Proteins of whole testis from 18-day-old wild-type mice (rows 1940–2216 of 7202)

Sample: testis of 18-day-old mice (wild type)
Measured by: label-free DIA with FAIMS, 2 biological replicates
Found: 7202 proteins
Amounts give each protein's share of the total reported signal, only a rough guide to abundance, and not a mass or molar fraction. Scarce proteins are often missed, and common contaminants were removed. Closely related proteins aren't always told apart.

Long-chain fatty acid transport protein 6 (Slc27a6): 74 ppm; Acyl-coenzyme A thioesterase 13 (Acot13): 74 ppm; pre-rRNA 2'-O-ribose RNA methyltransferase FTSJ3 (Ftsj3): 74 ppm; Diphosphoinositol polyphosphate phosphohydrolase 1 (Nudt3): 74 ppm; Thyroid hormone receptor-associated protein 3 (Thrap3): 74 ppm; TP53-binding protein 1 (Tp53bp1): 73 ppm; Nuclear pore complex protein Nup85 (Nup85): 73 ppm; Phosphopentomutase (Pgm2): 73 ppm; PDZ domain-containing protein GIPC3 (Gipc3): 73 ppm; Protein MON2 homolog (Mon2): 73 ppm; E3 UFM1-protein ligase 1 (Ufl1): 73 ppm; Ankyrin-2 (Ank2): 73 ppm; Dynein light chain Tctex-type 1 (Dynlt1): 73 ppm; Focal adhesion kinase 1 (Ptk2): 73 ppm; Large ribosomal subunit protein eL43 (Rpl37a): 73 ppm; Apolipoprotein E (Apoe): 73 ppm.
Ubiquitin carboxyl-terminal hydrolase 24 (Usp24): 73 ppm; Doublesex- and mab-3-related transcription factor 1 (Dmrt1): 73 ppm; Protein NATD1 (Natd1): 73 ppm; Pre-mRNA-splicing factor SYF1 (Xab2): 73 ppm; E3 ubiquitin-protein ligase TRIM47 (Trim47): 73 ppm; Elongation factor Ts, mitochondrial (Tsfm): 73 ppm; Pyridoxal phosphate homeostasis protein (Plpbp): 73 ppm; Methylosome protein WDR77 (Wdr77): 73 ppm; Pleckstrin homology domain containing, family G (with RhoGef domain) member 4 (Plekhg4): 73 ppm; Protein phosphatase 1 regulatory subunit 12A (Ppp1r12a): 73 ppm; 3-alpha-hydroxysteroid dehydrogenase type 1 (Akr1c14): 73 ppm; Polyadenylate-binding protein (Pabpc4): 73 ppm; Crooked neck-like protein 1 (Crnkl1): 72 ppm; Testis-expressed protein 10 (Tex10): 72 ppm; TAF6-like RNA polymerase II p300/CBP-associated factor-associated factor 65 kDa subunit 6L (Taf6l): 72 ppm; Pyrroline-5-carboxylate reductase 3 (Pycr3): 72 ppm.
E3 ubiquitin-protein ligase RING2 (Rnf2): 72 ppm; Actin-related protein 3B (Actr3b): 72 ppm; Pumilio homolog 3 (Pum3): 72 ppm; Alpha-2-antiplasmin (Serpinf2): 72 ppm; Methylglutaconyl-CoA hydratase, mitochondrial (Auh): 72 ppm; Thymocyte nuclear protein 1 (Thyn1): 72 ppm; Monocarboxylate transporter 4 (Slc16a3): 72 ppm; Peptidyl-prolyl cis-trans isomerase FKBP10 (Fkbp10): 72 ppm; Uridine-cytidine kinase 1 (Uck1): 72 ppm; NADH dehydrogenase [ubiquinone] 1 beta subcomplex subunit 1 (Ndufb1): 72 ppm; 6-phosphofructo-2-kinase/fructose-2, 6-biphosphatase 3 splice variant 3 (Pfkfb3): 72 ppm; 2-amino-3-ketobutyrate coenzyme A ligase, mitochondrial (Gcat): 72 ppm; Protein MEMO1 (Memo1): 72 ppm; WD repeat-containing protein 37 (Wdr37): 72 ppm; DnaJ homolog subfamily A member 3, mitochondrial (Dnaja3): 72 ppm; Atlastin-1 (Atl1): 72 ppm.
Dephospho-CoA kinase domain-containing protein (Dcakd): 71 ppm; Zinc-regulated GTPase metalloprotein activator 1 (Zng1): 71 ppm; Early endosome antigen 1 (Eea1): 71 ppm; Elongator complex protein 3 (Elp3): 71 ppm; Potassium channel tetramerisation domain containing 14 (Kctd14): 71 ppm; Protein BUD31 homolog (Bud31): 71 ppm; Metastasis-associated protein MTA2 (Mta2): 71 ppm; Macrophage mannose receptor 1 (Mrc1): 71 ppm; IST1 homolog (Ist1): 71 ppm; Mitochondrial fission factor (Mff): 71 ppm; Heparan-alpha-glucosaminide N-acetyltransferase (Hgsnat): 71 ppm; Alpha-N-acetylgalactosaminidase (Naga): 71 ppm; Secretory carrier-associated membrane protein 1 (Scamp1): 71 ppm; Phosphomannomutase 2 (Pmm2): 71 ppm; Pinin (Pnn): 71 ppm; Embigin (Emb): 71 ppm.
Endophilin-A2 (Sh3gl1): 71 ppm; BAG family molecular chaperone regulator 2 (Bag2): 71 ppm; Dynactin subunit 3 (Dctn3): 71 ppm; von Willebrand factor A domain-containing protein 8 (Vwa8): 70 ppm; Ras-related protein Rab-4B (Rab4b): 70 ppm; Ubiquitin carboxyl-terminal hydrolase 26 (Usp26): 70 ppm; Aminoacylase-1 (Acy1): 70 ppm; Cytoplasmic dynein 2 heavy chain 1 (Dync2h1): 70 ppm; Mitochondrial pyruvate carrier 2 (Mpc2): 70 ppm; Eukaryotic translation initiation factor 2A (Eif2a): 70 ppm; CDGSH iron-sulfur domain-containing protein 2 (Cisd2): 70 ppm; Protein LSM14 homolog B (Lsm14b): 70 ppm; Oxysterol-binding protein 1 (Osbp): 70 ppm; Cation-independent mannose-6-phosphate receptor (Igf2r): 70 ppm; Rho-related GTP-binding protein RhoG (Rhog): 70 ppm; ATP-binding cassette sub-family F member 2 (Abcf2): 70 ppm.
Iron-sulfur cluster assembly 2 homolog, mitochondrial (Isca2): 70 ppm; Scavenger receptor class A member 5 (Scara5): 70 ppm; Exocyst complex component 4 (Exoc4): 70 ppm; Protein diaphanous homolog 2 (Diaph2): 70 ppm; Eukaryotic translation initiation factor 1 (Eif1): 70 ppm; Histone H1t (H1-6): 70 ppm; Ezrin (Ezr): 70 ppm; Ig gamma-1 chain C region, membrane-bound form (Ighg1): 70 ppm; Prefoldin subunit 3 (Vbp1): 70 ppm; F-box-like/WD repeat-containing protein TBL1X (Tbl1x): 70 ppm; F-actin-capping protein subunit alpha-1 (Capza1): 70 ppm; Ribosome maturation protein SBDS (Sbds): 69 ppm; Mitogen-activated protein kinase 9 (Mapk9): 69 ppm; Small ribosomal subunit protein mS23 (Mrps23): 69 ppm; Torsin-1A-interacting protein 1 (Tor1aip1): 69 ppm; Plexin-A1 (Plxna1): 69 ppm.
Nuclear RNA export factor 1 (Nxf1): 69 ppm; THO complex subunit 3 (Thoc3): 69 ppm; Tropomodulin-3 (Tmod3): 69 ppm; Adenylosuccinate synthetase isozyme 2 (Adss2): 69 ppm; Small ribosomal subunit protein uS14 (Rps29): 69 ppm; GA-binding protein alpha chain (Gabpa): 69 ppm; F-BAR domain only protein 2 (Fcho2): 69 ppm; Protein PRRC2C (Prrc2c): 69 ppm; Cytochrome c oxidase subunit 6A1, mitochondrial (Cox6a1): 69 ppm; RING finger protein 17 (Rnf17): 69 ppm; Acyl-CoA-binding domain-containing protein 6 (Acbd6): 69 ppm; Ubiquitin conjugation factor E4 B (Ube4b): 69 ppm; Dynamin-3 (Dnm3): 69 ppm; Serine/threonine-protein kinase PAK 3 (Pak3): 69 ppm; Mimecan (Ogn): 69 ppm; Tumor protein D53 (Tpd52l1): 69 ppm.
ATP-dependent RNA helicase DDX18 (Ddx18): 69 ppm; Serine and arginine-rich splicing factor 11 (Srsf11): 69 ppm; Neuroplastin (Nptn): 68 ppm; Lysosome-associated membrane glycoprotein 1 (Lamp1): 68 ppm; Ras-related protein Rab-6A (Rab6a): 68 ppm; Small ribosomal subunit protein mS27 (Mrps27): 68 ppm; Nucleolar transcription factor 1 (Ubtf): 68 ppm; NEDD8-activating enzyme E1 regulatory subunit (Nae1): 68 ppm; Paxillin (Pxn): 68 ppm; Protein disulfide-isomerase TMX3 (Tmx3): 68 ppm; DnaJ homolog subfamily C member 9 (Dnajc9): 68 ppm; Spectrin alpha chain, erythrocytic 1 (Spta1): 68 ppm; La-related protein 4 (Larp4): 68 ppm; 26S proteasome non-ATPase regulatory subunit 9 (Psmd9): 68 ppm; COP9 signalosome complex subunit 5 (Cops5): 68 ppm; Vesicle-associated membrane protein 3 (Vamp3): 68 ppm.
TSC22 domain family protein 3 (Tsc22d3): 68 ppm; Pre-mRNA 3'-end-processing factor FIP1 (Fip1l1): 68 ppm; Protein unc-119 homolog B (Unc119b): 68 ppm; Geranylgeranyl pyrophosphate synthase (Ggps1): 68 ppm; CUGBP Elav-like family member 2 (Celf2): 68 ppm; ARF GTPase-activating protein GIT1 (Git1): 68 ppm; Brefeldin A-inhibited guanine nucleotide-exchange protein 2 (Arfgef2): 68 ppm; Protein O-glucosyltransferase 3 (Poglut3): 68 ppm; Cytoplasmic dynein 1 intermediate chain 2 (Dync1i2): 67 ppm; Kinesin-like protein KIF11 (Kif11): 67 ppm; Ras GTPase-activating protein-binding protein 2 (G3bp2): 67 ppm; Lymphocyte antigen 6K (Ly6k): 67 ppm; Lysosomal alpha-glucosidase (Gaa): 67 ppm; RAB11-binding protein RELCH (Relch): 67 ppm; MICOS complex subunit MIC13 (Micos13): 67 ppm; EH domain-containing protein 4 (Ehd4): 67 ppm.
PDZ and LIM domain protein 1 (Pdlim1): 67 ppm; WW domain-binding protein 11 (Wbp11): 67 ppm; V-type proton ATPase subunit G 1 (Atp6v1g1): 67 ppm; Acyl-CoA-binding domain-containing protein 5 (Acbd5): 67 ppm; (Lyso)-N-acylphosphatidylethanolamine lipase (Abhd4): 67 ppm; Cleavage and polyadenylation specificity factor subunit 3 (Cpsf3): 67 ppm; Signal peptide peptidase (Hm13): 67 ppm; Cell division cycle protein 23 homolog (Cdc23): 67 ppm; mRNA turnover protein 4 homolog (Mrto4): 67 ppm; Y-box-binding protein 1 (Ybx1): 67 ppm; Electrogenic aspartate/glutamate antiporter SLC25A12, mitochondrial (Slc25a12): 67 ppm; CCR4-NOT transcription complex subunit 9 (Cnot9): 67 ppm; Nischarin (Nisch): 67 ppm; Large ribosomal subunit protein eL29 (Rpl29): 67 ppm; Nuclear cap-binding protein subunit 2 (Ncbp2): 67 ppm; Radial spoke head 1 homolog (Rsph1): 66 ppm.
Sister chromatid cohesion protein PDS5 homolog A (Pds5a): 66 ppm; Pyrroline-5-carboxylate reductase 2 (Pycr2): 66 ppm; Protein RUFY3 (Rufy3): 66 ppm; STE20-like serine/threonine-protein kinase (Slk): 66 ppm; LanC-like protein 2 (Lancl2): 66 ppm; (E3-independent) E2 ubiquitin-conjugating enzyme UBE2O (Ube2o): 66 ppm; LIM and SH3 domain protein 1 (Lasp1): 66 ppm; Ras-related GTP-binding protein D (Rragd): 66 ppm; Cyclin-K (Ccnk): 66 ppm; Protein transport protein Sec61 subunit alpha isoform 1 (Sec61a1): 66 ppm; ELAV-like protein 2 (Elavl2): 66 ppm; WAS/WASL-interacting protein family member 3 (Wipf3): 66 ppm; Survival of motor neuron-related-splicing factor 30 (Smndc1): 66 ppm; Adaptin ear-binding coat-associated protein 2 (Necap2): 66 ppm; Small ribosomal subunit protein mS34 (Mrps34): 66 ppm; Zinc finger CCCH type containing 7B (Zc3h7b): 66 ppm.
Target of EGR1 protein 1 (Toe1): 66 ppm; SH2/SH3 adapter protein Nck1 (Nck1): 66 ppm; Acyl-protein thioesterase 2 (Lypla2): 66 ppm; Dihydroorotate dehydrogenase (quinone), mitochondrial (Dhodh): 66 ppm; Glutaryl-CoA dehydrogenase, mitochondrial (Gcdh): 66 ppm; Nucleoporin SEH1 (Seh1l): 66 ppm; Cytoplasmic 60S subunit biogenesis factor ZNF622 (Znf622): 66 ppm; Rho-associated protein kinase 2 (Rock2): 65 ppm; 2-oxoisovalerate dehydrogenase subunit beta, mitochondrial (Bckdhb): 65 ppm; UPF0696 protein C11orf68 homolog (Bles03): 65 ppm; Lysosome membrane protein 2 (Scarb2): 65 ppm; Collagen alpha-3(IV) chain (Col4a3): 65 ppm; Acyl-CoA dehydrogenase family member 11 (Acad11): 65 ppm; Transmembrane p24 trafficking protein 7 (Tmed7): 65 ppm; Sideroflexin-1 (Sfxn1): 65 ppm; Selenocysteine-specific elongation factor (Eefsec): 65 ppm.
S1 RNA-binding domain-containing protein 1 (Srbd1): 65 ppm; Huntingtin-interacting protein K (Hypk): 65 ppm; Ras-related protein Rab-1B (Rab1b): 65 ppm; RNA binding motif protein, X-linked-like-1 (Rbmxl1): 65 ppm; Small ribosomal subunit protein bS1m (Mrps28): 65 ppm; Ras association domain-containing protein 2 (Rassf2): 65 ppm; Phosphatidylinositol 4-kinase alpha (Pi4ka): 65 ppm; THO complex subunit 5 homolog (Thoc5): 65 ppm; tRNA (32-2'-O)-methyltransferase regulator THADA (Thada): 65 ppm; RAS p21 protein activator 1 (Rasa1): 65 ppm; Disabled homolog 2 (Dab2): 65 ppm; Nuclear RNA export factor 3 (Nxf3): 65 ppm; Negative elongation factor D (Nelfcd): 65 ppm; Receptor expression-enhancing protein 5 (Reep5): 65 ppm; Pre-mRNA-splicing factor 38A (Prpf38a): 65 ppm; Glutaminase kidney isoform, mitochondrial (Gls): 65 ppm.
MAGE family member B6B1 (Mageb6b2): 65 ppm; Acid ceramidase (Asah1): 64 ppm; Immunoglobulin heavy constant gamma 2C (Ighg2c): 64 ppm; Ergosterol biosynthetic protein 28 homolog (Erg28): 64 ppm; Tyrosine-protein phosphatase non-receptor type 23 (Ptpn23): 64 ppm; Apolipoprotein C-I (Apoc1): 64 ppm; Acyl-Coenzyme A dehydrogenase family, member 12 (Acad12): 64 ppm; Atrial natriuretic peptide receptor 1 (Npr1): 64 ppm; GPI-anchor transamidase component PIGT (Pigt): 64 ppm; General transcription factor IIF subunit 1 (Gtf2f1): 64 ppm; Aldehyde dehydrogenase, dimeric NADP-preferring (Aldh3a1): 64 ppm; Cell division cycle protein 16 homolog (Cdc16): 64 ppm; Small ribosomal subunit protein eS26 (Rps26): 64 ppm; Shootin-1 (Shtn1): 64 ppm; Serine/threonine-protein kinase 24 (Stk24): 64 ppm; Golgin subfamily A member 5 (Golga5): 64 ppm.
Fascin (Fscn1): 64 ppm; WASH complex subunit 5 (Washc5): 64 ppm; DCC-interacting protein 13-alpha (Appl1): 64 ppm; Serine/threonine-protein kinase 3 (Stk3): 64 ppm; Nuclear inhibitor of protein phosphatase 1 (Ppp1r8): 64 ppm; GTPase-activating protein and VPS9 domain-containing protein 1 (Gapvd1): 64 ppm; (3R)-3-hydroxyacyl-CoA dehydrogenase (Hsd17b8): 63 ppm; Protein FAM136A (Fam136a): 63 ppm; Tyrosine-protein phosphatase non-receptor type 9 (Ptpn9): 63 ppm; V-type proton ATPase subunit B, brain isoform (Atp6v1b2): 63 ppm; THO complex subunit 1 (Thoc1): 63 ppm; UDP-N-acetylglucosamine--peptide N-acetylglucosaminyltransferase 110 kDa subunit (Ogt): 63 ppm; Double-stranded RNA-binding protein Staufen homolog 1 (Stau1): 63 ppm; Nuclear ubiquitous casein and cyclin-dependent kinase substrate 1 (Nucks1): 63 ppm; PHD finger-like domain-containing protein 5A (Phf5a): 63 ppm; Ras-related GTP-binding protein B (Rragb): 63 ppm.
ARF GTPase-activating protein GIT2 (Git2): 63 ppm; Anaphase-promoting complex subunit CDC26 (Cdc26): 63 ppm; Ras-related protein Rab-34 (Rab34): 63 ppm; Ubiquitin carboxyl-terminal hydrolase 3 (Usp3): 63 ppm; WD repeat-containing protein 3 (Wdr3): 63 ppm; THO complex subunit 6 homolog (Thoc6): 63 ppm; N-acetylated-alpha-linked acidic dipeptidase 2 (Naalad2): 63 ppm; Phosphofurin acidic cluster sorting protein 1 (Pacs1): 63 ppm; Paired amphipathic helix protein Sin3a (Sin3a): 63 ppm; Pre-mRNA-splicing factor CWC22 homolog (Cwc22): 63 ppm; EMILIN-1 (Emilin1): 63 ppm; CDKN2A-interacting protein (Cdkn2aip): 63 ppm; Unconventional myosin-VI (Myo6): 63 ppm; Serine/threonine-protein phosphatase 4 regulatory subunit 1 (Ppp4r1): 63 ppm; Retinoblastoma-binding protein 5 (Rbbp5): 63 ppm; Cofilin-2 (Cfl2): 63 ppm.
Plastin-2 (Lcp1): 63 ppm; Eukaryotic translation initiation factor 1A, X-chromosomal (Eif1ax): 62 ppm; Peptidyl-prolyl cis-trans isomerase G (Ppig): 62 ppm; General transcription and DNA repair factor IIH helicase subunit XPD (Ercc2): 62 ppm; Thioredoxin domain-containing protein 17 (Txndc17): 62 ppm; Fumarylacetoacetase (Fah): 62 ppm; Phosphatidate cytidylyltransferase, mitochondrial (Tamm41): 62 ppm; Integrin alpha-6 (Itga6): 62 ppm; 5'-nucleotidase domain-containing protein 3 (Nt5dc3): 62 ppm; Adrenodoxin, mitochondrial (Fdx1): 62 ppm; Deubiquitinating protein VCPIP1 (Vcpip1): 62 ppm; Ecto-ADP-ribosyltransferase 3 (Art3): 62 ppm; Thioredoxin reductase-like selenoprotein T (Selenot): 62 ppm; Tripeptidyl-peptidase 1 (Tpp1): 62 ppm; Protein phosphatase methylesterase 1 (Ppme1): 62 ppm; Prothrombin (F2): 62 ppm.
E3 ubiquitin-protein ligase HECTD1 (Hectd1): 62 ppm; Wings apart-like protein homolog (Wapl): 61 ppm; Legumain (Lgmn): 61 ppm; Protein CREG1 (Creg1): 61 ppm; Protein transport protein Sec61 subunit alpha isoform 2 (Sec61a2): 61 ppm.